## Escherichia coli HTH-type transcriptional regulator SgrR (sgrR)

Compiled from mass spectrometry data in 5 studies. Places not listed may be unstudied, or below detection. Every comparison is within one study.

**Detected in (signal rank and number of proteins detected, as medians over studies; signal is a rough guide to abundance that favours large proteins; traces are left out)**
• cultured cells | no. 1500 of 2500 (3 studies, 1300 to 1700)
• cultured cells (Escherichia coli with Escherichia virus T7) | no. 1700 of 2700 (1 study)

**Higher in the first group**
• Escherichia coli K-12 MG1655 cultures | 5x rnpA49 amplification vs rnpA49 parent, both at 40 C | 2.7x (n=2)